Mus musculus Dmrtc1c2 (DMRT-like family C1c1) [Q14AJ8]

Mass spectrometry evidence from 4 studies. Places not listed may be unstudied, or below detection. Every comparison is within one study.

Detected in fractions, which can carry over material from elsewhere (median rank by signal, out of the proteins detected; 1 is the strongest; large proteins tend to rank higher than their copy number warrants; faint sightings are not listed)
- embryonic stem cells, nucleus; rank 2000 of 6700 (1 study)

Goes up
- 24 h of epiblast-like cell induction vs untreated — mouse embryonic stem cells (E14TG2a) differentiated towards epiblast-like cells — 2-fold (n=4)
- 48 h of epiblast-like cell induction vs untreated — mouse embryonic stem cells (E14TG2a) differentiated towards epiblast-like cells — 2.8-fold (n=4)

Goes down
- serum/LIF steady state vs 2iL ground state — mouse E14Tg2a embryonic stem cells — quantified only in 2iL ground state (n=3)
- 96 h vs 0 h — mouse embryonic stem cell-derived gastruloids — quantified only in 0 h (n=3)
- 120 h vs 0 h — mouse embryonic stem cell-derived gastruloids — quantified only in 0 h (n=3)